## Caenorhabditis elegans Suppressor/Enhancer of Lin-12 (sel-13)

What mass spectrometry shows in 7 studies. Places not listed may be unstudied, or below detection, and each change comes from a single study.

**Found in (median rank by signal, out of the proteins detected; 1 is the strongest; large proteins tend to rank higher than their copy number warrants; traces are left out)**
embryo: no. 1300 of 1900 (1 study)
whole organism: no. 2300 of 4800 (2 studies, 1900 to 2600)
whole animal: no. 3800 of 6000 (1 study)

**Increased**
UV-B (60 mJ/cm2, 6 h) vs mock treatment — whole L1 larvae of Caenorhabditis elegans lin-52(n771) mutants — 1.7x (n=5)
day 5 vs day 1 of adulthood, wild type — whole adult C. elegans worms — 1.7x (n=4)

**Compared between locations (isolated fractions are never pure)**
gonad vs intestine, tissue pooled from five worms — Caenorhabditis elegans — quantified only in gonad, 5 worms (n=4)